Pseudomonas putida PP_5391 Uncharacterized protein [Q88BZ2]

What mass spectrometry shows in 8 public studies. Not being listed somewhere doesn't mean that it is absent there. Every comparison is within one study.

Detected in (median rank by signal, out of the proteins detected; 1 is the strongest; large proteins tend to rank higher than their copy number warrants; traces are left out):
cultured cells  no. 580 of 2100 (7 studies, 240 to 990)

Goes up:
24 h vs 8 h in tubes, in Pseudomonas putida KT2440 engineered strain 2595: 1.6x (n=3)
CRISPRi of PP_0812, PP_4189 vs control strain, in Pseudomonas putida KT2440 isoprenol-producing CRISPRi strains: 3.1x (n=3)
CRISPRi of PP_0813, PP_0814, PP_1769 vs control strain, in Pseudomonas putida KT2440 isoprenol-producing CRISPRi strains: 6.2x (n=3)
CRISPRi of PP_0813, PP_0814 vs control strain, in Pseudomonas putida KT2440 isoprenol-producing CRISPRi strains: 3.2x (n=3)
CRISPRi of PP_0813, PP_0815, PP_1317 vs control strain, in Pseudomonas putida KT2440 isoprenol-producing CRISPRi strains: 3.2x (n=3)

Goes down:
isoprenol vs no isoprenol, in Pseudomonas putida KT2440 strain HGL0496 cultured in M9 glucose medium: 3.9x (n=3)
isoprenol vs no isoprenol, in Pseudomonas putida KT2440 strain HGL0500 cultured in M9 glucose medium: 4.4x (n=3)
isoprenol vs no isoprenol, in Pseudomonas putida KT2440 strain HGL0638 cultured in M9 glucose medium: 6.8x (n=3)
isoprenol vs no isoprenol, in Pseudomonas putida KT2440 strain HGL0640 cultured in M9 glucose medium: 3.1x (n=3)
48 h vs 8 h in deepwell plates, in Pseudomonas putida KT2440 engineered strain 2595: 4.6x (n=3)